# Homo sapiens Solute carrier family 22 member 15 (SLC22A15) [Q8IZD6]

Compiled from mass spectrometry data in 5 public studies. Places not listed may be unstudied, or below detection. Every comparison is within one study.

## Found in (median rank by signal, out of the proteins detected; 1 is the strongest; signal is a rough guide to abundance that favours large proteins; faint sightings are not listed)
• induced neurons; rank 4800 of 7600 (1 study)

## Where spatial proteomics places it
• plasma membrane; iNeurons

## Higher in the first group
• Ngn2-induced neurons (18 days) vs hiPSCs — human hiPSC-derived Ngn2-induced neurons vs human hiPSCs — 3.1× (n=2)
• day 2 vs day 0 of neuronal differentiation — H9 human embryonic stem cells differentiating into induced neurons by NGN2 induction — 2.1× (n=2)
• day 4 vs day 0 of neuronal differentiation — H9 human embryonic stem cells differentiating into induced neurons by NGN2 induction — 3.1× (n=2)
• day 6 vs day 0 of neuronal differentiation — H9 human embryonic stem cells differentiating into induced neurons by NGN2 induction — 4.6× (n=2)
• day 8 vs day 0 of neuronal differentiation — H9 human embryonic stem cells differentiating into induced neurons by NGN2 induction — 7.7× (n=2); this study has 2 more such comparisons
• day 7 of neuronal induction vs undifferentiated iPSCs — human iPSC-derived cells carrying doxycycline-inducible NGN2, cultured feeder-free — quantified only in Day 7 neurons (n=3)
• day 14 of neuronal induction vs undifferentiated iPSCs — human iPSC-derived cells carrying doxycycline-inducible NGN2, cultured feeder-free — quantified only in Day 14 neurons (n=3)

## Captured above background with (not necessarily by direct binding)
• 1 µM XO44 probe vs no probe (DMSO only) — XO44 probe pull-downs from human MV4-11 cells — quantified only in Probe only (n=2)